Cytochrome b-c1 complex subunit Rieske, mitochondrial (uqcrfs1) in Xenopus tropicalis

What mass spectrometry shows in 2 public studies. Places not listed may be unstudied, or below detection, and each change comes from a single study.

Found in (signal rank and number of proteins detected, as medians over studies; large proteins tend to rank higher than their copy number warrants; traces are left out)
• toe tip  rank 740 of 2300 (1 study)
• back skin  rank 860 of 2100 (1 study)
• embryo  rank 880 of 1900 (1 study)
• toe tip with claw  rank 1100 of 2100 (1 study)

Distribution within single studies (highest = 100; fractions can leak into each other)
• toe tip 100, back skin 76, toe tip with claw 39